CARKL – Carbohydrate kinase-like in Bos taurus [Q1JPE3]

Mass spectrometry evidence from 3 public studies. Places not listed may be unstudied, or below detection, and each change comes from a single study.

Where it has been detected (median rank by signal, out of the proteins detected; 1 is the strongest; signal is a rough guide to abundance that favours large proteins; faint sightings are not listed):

  submandibular gland — no. 660 of 3100 (1 study)
  kidney — no. 1600 of 5200 (1 study)
  anterior pituitary — no. 1800 of 3800 (1 study)